# Salicylate synthase (mbtI) in Mycobacterium tuberculosis

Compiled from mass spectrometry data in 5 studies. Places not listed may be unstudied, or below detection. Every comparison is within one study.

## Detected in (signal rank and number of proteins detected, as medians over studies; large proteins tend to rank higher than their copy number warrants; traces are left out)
cultured cells	rank 1700 of 2500 (3 studies, 1200 to 1800)

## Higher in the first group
cell pellets of Mycobacterium tuberculosis cultures | telaprevir vs untreated | 3.2x (n=3)
cell pellets of Mycobacterium tuberculosis cultures | streptomycin and telaprevir vs streptomycin alone | 3.8x (n=3)

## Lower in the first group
Mycobacterium tuberculosis H37Ra cells grown in 7H9 medium with OADC | corramycin (0.125x MIC, 5 d) vs DMSO | 1.6x (n=4)
cell lysate of Mycobacterium tuberculosis clinical isolate S169 cultures | acid stress pH 4.5 vs pH 6.5 | 5.2x (n=3)